Fadd FAS-associated death domain protein, Mus musculus

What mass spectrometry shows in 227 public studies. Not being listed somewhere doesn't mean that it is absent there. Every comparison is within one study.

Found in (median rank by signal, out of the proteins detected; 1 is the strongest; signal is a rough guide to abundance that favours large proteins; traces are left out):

  blood myeloid cells [rank 1100 of 6000 (1 study)]
  mast cells [rank 1100 of 6600 (1 study)]
  mini-oocytes [rank 1500 of 6000 (1 study)]
  right atrium [rank 1500 of 5500 (1 study)]
  left atrium [rank 1600 of 5500 (1 study)]
  full-grown oocytes [rank 1500 of 4200 (1 study)]
  lacrimal gland [rank 880 of 1500 (1 study)]
  femur [rank 2000 of 6200 (1 study)]
  iKras PDAC cells [rank 1800 of 5100 (1 study)]
  heart left ventricle [rank 1700 of 4200 (5 studies, 1400 to 3300)]
  muscle-tendon junction [rank 1500 of 3400 (1 study)]
  forearm bone [rank 2100 of 6400 (1 study)]
  left ventricle [rank 1900 of 4900 (3 studies, 1700 to 2300)]
  pelvis [rank 2100 of 6100 (1 study)]
  heart [rank 1800 of 4400 (19 studies, middle half 1500 to 2300)]
  submandibular gland [rank 1800 of 3900 (1 study)]
  distal colon [rank 2200 of 6000 (1 study)]
  lens fiber cells [rank 1400 of 2400 (1 study)]
  sublingual gland [rank 1900 of 3900 (1 study)]
  right ventricle [rank 2100 of 5000 (2 studies, 1700 to 2600)]
  muscle [rank 1800 of 3500 (1 study)]
  cultured microglia [rank 2600 of 7000 (1 study)]
  microglia [rank 2500 of 6500 (6 studies, 2300 to 5000)]
  proximal colon [rank 2400 of 5900 (1 study)]
  heart infarct border zone [rank 1700 of 2900 (1 study)]
  splenic red pulp macrophages [rank 2600 of 6400 (1 study)]
  AML cells [rank 2400 of 5600 (1 study)]
  ileum [rank 2600 of 6100 (1 study)]
  rectus femoris muscle [rank 1700 of 2700 (1 study)]
  spleen [rank 3000 of 7800 (8 studies, middle half 2600 to 4100)]
  BMA3.1A7 cells [rank 2500 of 5500 (1 study)]
  lung [rank 2800 of 6300 (11 studies, middle half 1900 to 3700)]
  intestine [rank 3100 of 7600 (3 studies, 1200 to 3100)]
  colon [rank 2800 of 6100 (6 studies, 1500 to 4500)]
  pancreas [rank 3100 of 7400 (2 studies)]
  skeletal muscle [rank 2400 of 4600 (5 studies, 1700 to 4700)]
  fetal liver HSPCs [rank 2200 of 3800 (1 study)]
  visceral adipose tissue [rank 2900 of 6400 (2 studies, 2300 to 3400)]
  mammary tumor cells [rank 1900 of 2700 (1 study)]
  immortalized bone marrow-derived macrophages [rank 2800 of 5700 (2 studies, 2500 to 3000)]
  alveolar macrophages [rank 2300 of 4000 (1 study)]
  brown adipose tissue [rank 2900 of 6000 (4 studies, 1800 to 4000)]
  preMegE bone marrow progenitors [rank 2400 of 4200 (1 study)]
  subcutaneous white adipose tissue [rank 3100 of 6900 (2 studies, 2900 to 3300)]
  kidney [rank 3100 of 6800 (9 studies, middle half 2000 to 3400)]
  subcutaneous adipose tissue [rank 3000 of 6200 (2 studies, 2500 to 3500)]
  immortalized macrophages [rank 2700 of 4900 (1 study)]
  soleus muscle [rank 2700 of 5000 (3 studies, 1700 to 3100)]
  stomach [rank 3500 of 8000 (2 studies, 3100 to 3800)]
  Hepa 1-6 cells [rank 3000 of 6100 (2 studies, 1700 to 4400)]
  liver [rank 3000 of 5800 (43 studies, middle half 2500 to 3700)]
  CD8+ T cells [rank 3200 of 6700 (6 studies, 2500 to 4500)]
  testis [rank 3600 of 8500 (4 studies, 2800 to 5100)]
  epididymal white adipose tissue [rank 3100 of 6200 (3 studies, 3000 to 3300)]
  skin fibroblasts [rank 2900 of 5400 (1 study)]
  lymph node T cells [rank 3300 of 7000 (1 study)]
  cortical GFP-negative cells [rank 2700 of 4700 (1 study)]
  kidney tubules [rank 3100 of 6100 (2 studies, 3000 to 3300)]
  naive CD4+ T cells [rank 2500 of 3800 (3 studies, 1900 to 2700)]
  brain endothelial cells [rank 3000 of 5500 (3 studies, 2200 to 4300)]
  liver sinusoidal endothelial cells [rank 3300 of 6500 (1 study)]
  glomerulus [rank 3500 of 7400 (2 studies, 2000 to 5000)]
  peritoneal macrophages [rank 3400 of 6800 (1 study)]
  RAW264.7 cells [rank 3200 of 6200 (1 study)]
  Pfa1 cells [rank 2600 of 4100 (1 study)]
  C2C12 myotubes [rank 2500 of 3600 (1 study)]
  thymus [rank 3700 of 7900 (2 studies, 2700 to 4600)]
  calvaria [rank 2800 of 4600 (1 study)]
  NIH-3T3 cells [rank 2900 of 4900 (1 study)]
  spinal cord stem cell cultures [rank 3700 of 7700 (1 study)]
  CD4+ T cells [rank 3400 of 6600 (6 studies, 1900 to 5300)]
  preCFU-E bone marrow progenitors [rank 2800 of 4400 (1 study)]
  activated B cells [rank 3700 of 7800 (2 studies, 3600 to 3900)]
  bEnd.3 cells [rank 3100 of 5300 (2 studies, 2500 to 3700)]
  adipose tissue [rank 3400 of 6500 (1 study)]
  gonadal white adipocytes [rank 3800 of 7600 (1 study)]
  glomeruli [rank 4300 of 9700 (1 study)]
  B16-F10 cells [rank 3700 of 7400 (1 study)]
  lung neutrophils [rank 2800 of 4200 (1 study)]
  Ba/F3 cells [rank 3300 of 5700 (1 study)]
  liver endothelial cells [rank 2800 of 4100 (1 study)]
  paw skin [rank 3700 of 6900 (2 studies, 3400 to 4000)]
  ML-1 cells [rank 3700 of 7000 (1 study)]
  NSC-34 cells [rank 3500 of 6300 (1 study)]
  CLU177 cells [rank 2900 of 4100 (1 study)]
  oocytes [rank 3100 of 4700 (2 studies, 2400 to 3800)]
  hematopoietic progenitor cells [rank 3700 of 6600 (1 study)]
  LM3 cells [rank 3500 of 5800 (1 study)]
  blood progenitor cells [rank 4200 of 8300 (1 study)]
  sciatic nerve [rank 3900 of 7000 (3 studies, 2900 to 4000)]
  gastrocnemius muscle [rank 3200 of 4700 (2 studies, 2800 to 3600)]
  B cells [rank 3800 of 6800 (2 studies, 3500 to 4100)]
  fibroblasts [rank 3200 of 4800 (1 study)]
  thoracic aorta [rank 4100 of 7900 (1 study)]
  ovary [rank 4200 of 7900 (1 study)]
  cortical neurons [rank 3300 of 4900 (1 study)]
  cortical neurons (Mus musculus with West Nile virus) [rank 3400 of 4800 (1 study)]
  N9 microglia [rank 3800 of 6300 (1 study)]
  B16 cells [rank 3600 of 5600 (1 study)]
  preosteoclasts [rank 3600 of 5600 (1 study)]
  late 2-cell embryo [rank 3500 of 5200 (2 studies, 3500 to 3600)]
  brain [rank 4400 of 8000 (4 studies, 2800 to 7000)]
  γδT17 cells [rank 3800 of 6100 (1 study)]
  cardiac outflow tract [rank 3900 of 6200 (1 study)]
  pancreatic islets [rank 4200 of 7200 (4 studies, 3500 to 5800)]
  T cells [rank 4300 of 7400 (1 study)]
  kidney glomerulus [rank 4700 of 8800 (1 study)]
  bone marrow-derived macrophages [rank 4000 of 6200 (5 studies, 2400 to 5000)]
  posterior presomitic mesoderm [rank 4400 of 7400 (1 study)]
  somites [rank 4400 of 7500 (1 study)]
  muscle stem cells [rank 3900 of 5800 (2 studies, 3000 to 4800)]
  BV-2 cells [rank 4300 of 7100 (2 studies, 4100 to 4500)]
  astrocytes [rank 4100 of 6100 (1 study)]
  IMG microglial cells [rank 4700 of 8100 (1 study)]
  anterior presomitic mesoderm [rank 4600 of 7500 (1 study)]
  pancreatic cancer cells [rank 4500 of 7100 (1 study)]
  embryonic fibroblasts [rank 4400 of 6900 (8 studies, middle half 3900 to 5200)]
  primary myoblasts [rank 4100 of 6000 (1 study)]
  spinal cord macrophages [rank 5000 of 8400 (1 study)]
  embryo head [rank 4700 of 7400 (1 study)]
  cerebral cortex [rank 4600 of 6800 (1 study)]
  colon epithelial cells [rank 4800 of 7300 (2 studies, 4200 to 5400)]
  neuroblastoma tumor [rank 5300 of 8200 (2 studies, 4100 to 6500)]
  Th2 cells [rank 4900 of 7100 (1 study)]

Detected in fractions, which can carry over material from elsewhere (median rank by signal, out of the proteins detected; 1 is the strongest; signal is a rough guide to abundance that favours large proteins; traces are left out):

  bone marrow, cytoplasm [rank 2000 of 7300 (1 study)]

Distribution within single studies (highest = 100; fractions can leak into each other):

  cultured microglia 100, microglia 88, BV-2 cells 25
  kidney 100, liver 95, brain 36

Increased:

  liver of male C57BL/6 mice; NPLC0393 vs no NPLC0393, both with CCl4: 1.4× (n=3)
  tibialis anterior skeletal muscle of adult mice; p300/CBP double knockout (day 5) vs wild type: 1.4× (n=3)

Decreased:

  primary B cells from mouse lymph nodes; activated vs naive: 4.8× (n=3)
  CD19+ B cells sorted from lymph nodes of adult C57BL/6 mice; LPS and IL-4 (24 h) vs naive: 3× (n=3)
  B cells purified from lymph nodes of adult C57BL/6 mice; anti-CD40 (40 h) vs naive: 1.8× (n=3)
  B cells purified from lymph nodes of adult C57BL/6 mice; anti-CD40 + IL-4 (40 h) vs naive: 3.1× (n=3)
  B cells purified from lymph nodes of adult C57BL/6 mice; anti-IgM (40 h) vs naive: 5.7× (n=3)
  B cells purified from lymph nodes of adult C57BL/6 mice; anti-IgM + anti-CD40 (40 h) vs naive: 6.8× (n=3); this study has 2 more such comparisons
  FACS-sorted blood progenitor cells from mice; GATA-2 -77 enhancer mutant vs wild type: 1.7× (n=3)
  EpCAM+ colonic epithelial cells sorted from distal colon of C57BL/6 mice; wild-type C. rodentium-attached cells (6 dpi) vs uninfected: 1.7× (n=3)
  EpCAM+ colonic epithelial cells sorted from distal colon of C57BL/6 mice; CRM12 C. rodentium-attached cells (6 dpi) vs uninfected: 1.8× (n=3)
  mouse embryonic stem cells (E14TG2a) differentiated towards epiblast-like cells; 72 h of epiblast-like cell induction vs untreated: 1.9× (n=4)
  epididymal visceral white adipose tissue of mice; 8 weeks high-fat diet vs 8 weeks regular chow: 3× (n=5)
  epididymal visceral white adipose tissue of mice; 4 weeks high-fat diet then 4 weeks chow vs 8 weeks regular chow: 3.2× (n=5)
  immortalized mouse macrophages with CRISPR MARCKS knockout; LPS (6 h) vs untreated, in MARCKS knockout cells: 2× (n=3)
  primary hepatocytes isolated from liver of adult male C57BL/6NTac mice and 2D-cultured vs liver of adult male C57BL/6NTac mice; 24 h 2D culture of primary hepatocytes vs whole liver: 2.9× (n=8)
  mouse RAW264.7 macrophage cell line; IFN-γ and LPS (24 h) vs untreated: 2.7× (n=3, technical repeats)
  testis of 21-month-old male C57BL/6J mice; young plasma sEV injection vs PBS injection: 1.8× (n=4)

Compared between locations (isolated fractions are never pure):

  Mus musculus; isolated brain endothelial cells vs full brain tissue: 3.5× higher (n=4)
  Mus musculus; kidney vs brain: 2.7× higher (n=2)
  Mus musculus; liver vs brain: 2.6× higher (n=2)
  Mus musculus nuclear extract; lung vs liver, ZT7: 2.3× higher (n=3)

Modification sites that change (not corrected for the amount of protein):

  S41 phosphorylation (Q61160): left ventricle tissue of adult mice; enalapril and metoprolol vs saline, in sham-operated mice: 2.6× lower (n=6)